GNP1, Amino acid transporter, Candida albicans

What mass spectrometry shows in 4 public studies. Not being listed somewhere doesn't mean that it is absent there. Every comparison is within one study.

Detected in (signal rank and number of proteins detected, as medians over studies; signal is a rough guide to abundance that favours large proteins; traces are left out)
cultured cells	rank 1200 of 3800 (2 studies, 1100 to 1300)
bone marrow-derived macrophages (Mus musculus with Candida albicans)	rank 3800 of 9300 (1 study)

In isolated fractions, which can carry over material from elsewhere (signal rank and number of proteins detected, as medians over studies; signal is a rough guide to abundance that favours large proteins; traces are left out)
cultured cells, mitochondria	rank 550 of 2000 (1 study)